# BRAT1 (Integrator complex assembly factor BRAT1) in Homo sapiens (entries 1 to 262 of 524)

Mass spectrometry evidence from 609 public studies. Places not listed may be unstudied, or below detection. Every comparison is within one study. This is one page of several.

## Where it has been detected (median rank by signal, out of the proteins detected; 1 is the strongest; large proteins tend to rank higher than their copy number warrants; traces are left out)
- cardiac organoids	#590 of 6600 (1 study)
- CD8+ CAR-T cells	#610 of 6400 (1 study)
- OE33 cells	#950 of 5500 (1 study)
- 1321N1 cells	#1500 of 11000 (1 study)
- MO3.13 cells	#1000 of 3200 (1 study)
- cultured breast cell line	#1600 of 6900 (1 study)
- ES-2 cells	#1300 of 4800 (1 study)
- MDA-MB-231-LM2 cells	#1500 of 5600 (1 study)
- dentate gyrus	#1400 of 4900 (1 study)
- IGROV1 cells	#1400 of 5200 (1 study)
- DKFZ-BT66 cells	#1500 of 5700 (1 study)
- cervical squamous cell carcinoma cells	#1600 of 6300 (1 study)
- OVCAR-8 cells	#1700 of 6600 (1 study)
- A2780 cells	#1800 of 7300 (3 studies, 1700 to 2900)
- DKFZ-BT40 cells	#1600 of 5600 (1 study)
- TEX cells	#1800 of 6800 (1 study)
- NLF cells	#1300 of 3600 (1 study)
- H4 cells	#1600 of 5100 (1 study)
- U2OS cells	#1600 of 5200 (18 studies, middle half 1400 to 2000)
- cancer cell lines	#1900 of 6900 (2 studies)
- epithelial cells	#1200 of 2900 (1 study)
- KYSE-270 cells	#2100 of 8300 (1 study)
- NIH:OVCAR-3 cells	#1700 of 4900 (1 study)
- SCC61 cells	#1400 of 3300 (1 study)
- SNU-C5 cells (Homo sapiens with Escherichia coli)	#2300 of 9100 (1 study)
- H1299 cells	#2000 of 7300 (3 studies, 1200 to 3300)
- OCI-AML5 cells	#1800 of 5900 (1 study)
- SK-BR-3 cells	#1800 of 5700 (2 studies, 1500 to 2200)
- EOL-1 cells	#1900 of 5900 (1 study)
- GSC456 glioblastoma stem cells	#2100 of 7000 (1 study)
- A549 cells (Homo sapiens with Human adenovirus C serotype 5)	#1800 of 5600 (1 study)
- melanoma	#2100 of 7400 (2 studies, 2100 to 2200)
- ML-2 cells	#1900 of 5800 (1 study)
- MM6 cells	#1900 of 5900 (1 study)
- SK-MEL-28 cells	#2600 of 11000 (1 study)
- OV81.2 cells	#2200 of 7200 (1 study)
- A549 cells (Homo sapiens with Influenza B virus)	#1900 of 5300 (1 study)
- JHOC-5 cells	#1800 of 5100 (1 study)
- UM-UC-3 cells	#1700 of 4100 (2 studies, 1200 to 2200)
- MIA PaCa-2 cells	#2000 of 6100 (8 studies, middle half 1800 to 2900)
- SNU-C5 cells	#2300 of 8000 (1 study)
- glioma stem cells	#2200 of 7000 (3 studies, 2100 to 3600)
- KG-1 cells	#2100 of 6000 (1 study)
- MM.1S cells	#2200 of 6800 (5 studies, 850 to 3600)
- trophectoderm-like cells	#2500 of 8600 (1 study)
- PLB-985 cells	#2100 of 5900 (1 study)
- lymphoma cell lines	#2600 of 9100 (1 study)
- U937 cells	#2100 of 5800 (5 studies, 1400 to 2600)
- SCaBER cells	#2000 of 5400 (1 study)
- D283 Med cells	#2700 of 9600 (1 study)
- MCF7-TR cells	#1500 of 3100 (1 study)
- HL-60 cells	#2100 of 5500 (4 studies, 640 to 3100)
- U1 cells (Homo sapiens with Human immunodeficiency virus 1)	#2200 of 6400 (1 study)
- A549 cells (Homo sapiens with Simian adenovirus Y25 with Severe acute respiratory syndrome coronavirus 2)	#2200 of 6400 (1 study)
- Kasumi-1 cells	#2000 of 5200 (2 studies, 1700 to 2400)
- Mono-Mac-6 cells	#2200 of 6000 (1 study)
- NALM-6 cells	#2500 of 8100 (1 study)
- prostate tumor orthograft (Homo sapiens with Mus musculus)	#1500 of 3000 (1 study)
- naive pluripotent stem cells	#1900 of 4300 (1 study)
- MEL202 R625G-DEG cells	#2500 of 7900 (1 study)
- SIG-M5 cells	#2200 of 5800 (1 study)
- HUVEC-CS cells	#2200 of 5900 (1 study)
- VL-17A cells	#2300 of 6100 (1 study)
- OCI-AML3 cells	#2100 of 5100 (2 studies, 2000 to 2100)
- LM3 cells	#2100 of 5300 (1 study)
- NT2-D1 cells	#2000 of 4800 (1 study)
- CHP-212 cells	#1300 of 1900 (1 study)
- GAMG cells	#2400 of 7000 (2 studies, 2400 to 2500)
- KG-1a cells	#2300 of 6000 (1 study)
- PL-21 cells	#2200 of 5700 (1 study)
- MCF-7 cells	#2400 of 6500 (18 studies, middle half 2000 to 3200)
- RKO cells	#2400 of 6500 (6 studies, 1800 to 3200)
- dermal microvascular endothelial cells	#2400 of 6700 (2 studies, 1400 to 3400)
- A1847 cells	#2000 of 4400 (1 study)
- SQ20B cells	#1700 of 3200 (1 study)
- SD-1 cells	#2300 of 5700 (1 study)
- UT-7 cells	#2300 of 5900 (1 study)
- cultured cancer cells	#2800 of 8300 (1 study)
- KM12C cells	#2500 of 6800 (1 study)
- MelJuSo cells	#2500 of 6700 (1 study)
- SKM-1 cells	#2400 of 6000 (1 study)
- iPS cells	#1900 of 3800 (4 studies, 1800 to 4800)
- brain	#2300 of 5500 (2 studies, 260 to 4300)
- RS4;11 cells	#2400 of 5800 (1 study)
- Caco-2 cells	#2600 of 6800 (3 studies, 2400 to 2600)
- BE(2)-C cells	#2700 of 7400 (1 study)
- MOLM-13 cells	#2200 of 4800 (4 studies, 830 to 3300)
- LNCaP cells	#2500 of 6300 (5 studies, 2300 to 3800)
- hESC-derived organoids	#2600 of 7200 (1 study)
- NB4 cells	#2200 of 4900 (2 studies, 1700 to 2700)
- MDA-MB-468 cells	#2500 of 6200 (4 studies, 1200 to 2700)
- T cells	#2100 of 4400 (1 study)
- CD8+ T cells	#1700 of 2900 (1 study)
- HT-1080 cells	#2900 of 8500 (2 studies, 2800 to 3100)
- JJN-3 cells	#2900 of 8400 (1 study)
- T24 cells	#2800 of 7700 (2 studies, 1400 to 4300)
- Ewing sarcoma xenograft tumors (Homo sapiens with Mus musculus)	#2400 of 5600 (1 study)
- Jurkat cells	#2600 of 6700 (12 studies, middle half 1900 to 3100)
- SaOS-2 cells	#2700 of 7000 (1 study)
- HCT116 cells	#2400 of 5700 (28 studies, middle half 2000 to 2800)
- OCI-Ly1 cells	#2900 of 7900 (1 study)
- MCF10A cells	#2700 of 7200 (5 studies, 540 to 4900)
- THP-1 cells (Homo sapiens with Semliki Forest virus)	#2300 of 4900 (1 study)
- THP-1 cells	#2500 of 6000 (11 studies, middle half 2400 to 3000)
- RD cells	#2900 of 7700 (2 studies, 2800 to 2900)
- RC-K8 cells	#2900 of 7800 (1 study)
- hTERT RPE-1 cells	#2900 of 7800 (2 studies, 2100 to 3700)
- K562 cells	#2600 of 6200 (17 studies, middle half 2100 to 3100)
- Caco-2 cells (Homo sapiens with Severe acute respiratory syndrome coronavirus 2)	#2600 of 5900 (2 studies, 2500 to 2600)
- HEL92.1.7 cells	#2500 of 5800 (1 study)
- HEK293T cells	#2600 of 6200 (33 studies, middle half 2200 to 3100)
- 1BR3-hTERT cells	#2900 of 7400 (1 study)
- HAP1 cells	#2800 of 7000 (12 studies, middle half 2200 to 3000)
- pancreatic duct-like organoids	#2100 of 3900 (1 study)
- JSQ-3 cells	#1900 of 3300 (1 study)
- A673 cells	#2600 of 5900 (2 studies, 1700 to 3400)
- HEK293A cells	#2200 of 4400 (1 study)
- U251 cells	#2700 of 6600 (2 studies, 2700 to 2800)
- A375R cells	#2500 of 5600 (1 study)
- SK-MEL-2 cells	#2700 of 6600 (1 study)
- induced pluripotent stem cells	#3000 of 7800 (12 studies, middle half 2600 to 3400)
- SK-OV-3 cells	#2400 of 4900 (1 study)
- HEK293 cells	#2800 of 7000 (33 studies, middle half 2300 to 3600)
- pluripotent stem cells	#2600 of 5600 (1 study)
- BJ-5ta cells	#2700 of 6400 (1 study)
- 22Rv1 cells	#2500 of 5600 (6 studies, 1400 to 3200)
- QBI-293 cells	#2800 of 7000 (1 study)
- Expi293F cells	#2000 of 3400 (1 study)
- LS180 cells	#3600 of 11000 (1 study)
- SCC13 cells	#2300 of 4400 (1 study)
- LS1034 cells	#3000 of 7900 (1 study)
- SET-2 cells	#2600 of 5900 (1 study)
- MV4-11 cells	#2800 of 6300 (6 studies, 1900 to 3900)
- HCT-15 cells	#2700 of 5900 (2 studies, 2600 to 2800)
- Huh7 cells (Homo sapiens with MERS coronavirus)	#2900 of 6900 (1 study)
- A549 cells	#2900 of 7100 (20 studies, middle half 2400 to 3500)
- Calu-3 cells	#3000 of 7400 (2 studies, 2600 to 3400)
- pancreatic stellate cells	#2300 of 4200 (1 study)
- giant cell tumor of bone cells	#2900 of 7000 (1 study)
- Burkitt lymphoma tumor	#2500 of 4900 (1 study)
- NCI-H660 cells	#3400 of 9500 (1 study)
- adrenal gland	#2900 of 6900 (2 studies, 2800 to 3100)
- DU145 cells	#2800 of 6200 (2 studies)
- A375 cells	#2800 of 6100 (11 studies, middle half 2300 to 3200)
- Huh7 cells	#3100 of 7600 (7 studies, 270 to 4100)
- PC-3 cells	#3100 of 7200 (6 studies, 1700 to 4700)
- GP2d cells	#2800 of 6200 (1 study)
- liver sinusoidal endothelial cells	#3000 of 6800 (1 study)
- HCCLM3 cells	#2800 of 5800 (1 study)
- medulloblastoma tumor	#3300 of 8300 (1 study)
- colon cancer cells	#2800 of 6100 (1 study)
- KBM-7 cells	#3200 of 7500 (1 study)
- OECM-1 cells	#3000 of 6700 (1 study)
- H1792 cells	#2000 of 2900 (1 study)
- SK-N-BE(2)-C cells	#2500 of 4700 (1 study)
- ERα-CALUX cells	#2500 of 4700 (1 study)
- MCF7 and T47D cells	#3200 of 7400 (1 study)
- OCI-AML2 cells	#2700 of 5200 (2 studies, 2400 to 3000)
- HEK293T cells (Homo sapiens with Severe acute respiratory syndrome coronavirus 2)	#2700 of 5200 (1 study)
- ME-1 cells	#2800 of 5800 (1 study)
- EA.hy926 cells	#3300 of 7900 (2 studies)
- Calu-3 cells (Homo sapiens with Severe acute respiratory syndrome coronavirus 2)	#3200 of 7400 (3 studies, 2600 to 3500)
- Flp-In T-REx 293 cells	#3400 of 8300 (1 study)
- HFFF-TERT fibroblasts (Homo sapiens with Human betaherpesvirus 5)	#3300 of 7800 (1 study)
- COR-L24 cells	#3400 of 8500 (1 study)
- A-498 cells	#3200 of 7400 (1 study)
- H9 embryonic stem cells	#2500 of 4600 (1 study)
- prostate cancer cells	#3700 of 9600 (1 study)
- MDA-MB-231 cells	#3000 of 6400 (13 studies, middle half 2600 to 4000)
- NCI-H1975 cells	#2800 of 5500 (2 studies, 1600 to 3900)
- NCI-H23 cells	#2900 of 6100 (2 studies, 2400 to 3500)
- iPSC-derived astrocytes (Homo sapiens with JC polyomavirus)	#3300 of 7600 (1 study)
- KM12L4a cells	#2800 of 5600 (1 study)
- NB1 cells	#3500 of 8300 (2 studies, 2600 to 4300)
- medulloblastoma	#3300 of 7700 (2 studies, 3200 to 3400)
- 143B cells	#2600 of 4500 (1 study)
- PEO1 cells	#3000 of 6300 (1 study)
- BT-474 cells	#3000 of 6100 (3 studies, 1300 to 3600)
- SH-SY5Y cells	#3300 of 7500 (12 studies, middle half 2800 to 3700)
- SU.86.86 cells	#3400 of 7900 (1 study)
- HepAD38 cells	#2500 of 4400 (1 study)
- leukemic stem/progenitor cells	#3400 of 7800 (1 study)
- osteoblasts	#3300 of 7100 (1 study)
- embryonic stem cells	#3500 of 8100 (4 studies, 3100 to 3700)
- BT40 cells	#2600 of 4600 (1 study)
- NCI-H1568 cells	#3300 of 7200 (1 study)
- Caki-2 cells	#2200 of 3300 (1 study)
- LS174T cells	#2700 of 4700 (2 studies, 2400 to 3000)
- low-grade serous ovarian cancer cells	#2300 of 3400 (1 study)
- tumor pericytes	#2900 of 5600 (1 study)
- NCI-H2030 cells	#2900 of 5600 (2 studies, 2600 to 3300)
- iPSC-derived cardiac cells	#3200 of 6800 (1 study)
- Flp-In 293 cells	#3400 of 7700 (1 study)
- organotypic epidermis	#3200 of 6700 (1 study)
- SK-MEL-239 cells	#2700 of 4700 (1 study)
- OVSAHO cells	#2800 of 5000 (1 study)
- bladder cancer cell lines	#2800 of 4900 (1 study)
- BT-549 cells	#3300 of 7000 (3 studies, 2900 to 3700)
- WM239A cells	#3400 of 7200 (1 study)
- gastric cancer cell lines	#3400 of 7500 (1 study)
- EGI-1 cells	#3000 of 5800 (1 study)
- bone marrow mesenchymal stem cells	#3300 of 7100 (1 study)
- skin fibroblasts	#3000 of 5700 (3 studies, 2500 to 4000)
- HaCaT cells	#3700 of 8400 (3 studies, 2200 to 3800)
- lentoid bodies	#3700 of 8700 (1 study)
- pancreatic cancer cells	#3400 of 7000 (2 studies, 2600 to 4100)
- KM12SM cells	#3300 of 6700 (1 study)
- T47D cells	#3100 of 5900 (3 studies, 1800 to 3300)
- iPSC-derived macrophages	#3400 of 7200 (2 studies, 3200 to 3600)
- T-REx-293 cells	#3400 of 7100 (2 studies, 2400 to 4400)
- jejunal enteroids	#3300 of 6700 (1 study)
- K029A cells	#3300 of 6600 (1 study)
- ACHN cells	#2400 of 3400 (1 study)
- Ramos cells	#3300 of 6600 (3 studies, 3100 to 3800)
- Merkel cell carcinoma xenograft tumor (Homo sapiens with Mus musculus)	#4200 of 11000 (1 study)
- imBMEP-A cells	#2400 of 3500 (1 study)
- HMC3 cells	#3700 of 8200 (1 study)
- Huh7 cells (Homo sapiens with SARS coronavirus)	#3300 of 6500 (1 study)
- Huh7 xenograft tumor (Homo sapiens with Mus musculus)	#2700 of 4400 (1 study)
- brain microvascular endothelial cells	#3000 of 5300 (3 studies, 2900 to 3300)
- osteosarcoma cells	#3400 of 7100 (1 study)
- HEK293 Flp-In cells	#3800 of 8400 (1 study)
- dermal fibroblasts	#3500 of 7100 (2 studies, 2900 to 4000)
- BLM cells	#3600 of 7700 (1 study)
- ChiPS4 cells	#2500 of 3900 (1 study)
- DLD-1 cells	#3300 of 6600 (5 studies, 2100 to 4400)
- VCaP cells	#3500 of 7100 (1 study)
- embryoid bodies	#3500 of 7200 (1 study)
- SW620 cells	#3400 of 6700 (4 studies, 2000 to 3800)
- Mast97 cells	#3900 of 8700 (1 study)
- skin	#2500 of 3700 (1 study)
- 293T cells	#3600 of 7600 (1 study)
- Panc-1 cells	#3400 of 6600 (5 studies, 2500 to 4400)
- 293T cells (Homo sapiens with Severe acute respiratory syndrome coronavirus 2)	#3600 of 7600 (1 study)
- A549 cells (Homo sapiens with Influenza A virus)	#3900 of 8600 (3 studies, 2000 to 4300)
- mobilized peripheral blood CD34+ cells	#3800 of 8300 (1 study)
- H460 cells	#3400 of 6500 (1 study)
- iPSC-derived midbrain progenitor cells	#3400 of 6700 (1 study)
- SK-MEL-147 cells	#3800 of 8000 (1 study)
- SK-N-BE(2) cells	#3400 of 6600 (2 studies, 3300 to 3500)
- MAST109 cells	#4000 of 8700 (1 study)
- TIG-3 cells	#3500 of 6700 (1 study)
- PSN1 cells	#4100 of 8900 (1 study)
- NCI-H929 cells	#4000 of 8500 (1 study)
- U-87 MG cells	#3800 of 7900 (2 studies, 2900 to 4700)
- iPSC-derived myoblasts	#3300 of 5700 (1 study)
- SUM159PT cells	#3400 of 6000 (4 studies, 1700 to 4300)
- Ewing sarcoma cells	#3700 of 7300 (1 study)
- Huh7 cells (Homo sapiens with Severe acute respiratory syndrome coronavirus 2)	#3800 of 7600 (1 study)
- LM2 cells	#3700 of 7400 (1 study)
- IMR-90 cells	#3800 of 7500 (1 study)
- SW1463 cells	#4100 of 8600 (1 study)
- HPAC cells	#3400 of 6100 (1 study)
- A549-hACE2 cells (Homo sapiens with Severe acute respiratory syndrome coronavirus 2)	#3600 of 6700 (1 study)
- SW480 cells	#3800 of 7400 (6 studies, 1800 to 4000)
- colorectal cancer organoids	#3500 of 6300 (2 studies, 3300 to 3700)
- THP-1 macrophages (Homo sapiens with Vaccinia virus)	#3700 of 7200 (1 study)
- KM12 cells	#3600 of 6700 (1 study)
- MNT-1 cells	#3400 of 5800 (2 studies, 2400 to 4300)
- SK-N-BE(2) cells (Homo sapiens with Human alphaherpesvirus 3)	#3300 of 5600 (1 study)
- peripheral blood leukemia cells	#3300 of 5600 (3 studies, 2900 to 3400)
- umbilical vein endothelial cells	#3600 of 6500 (1 study)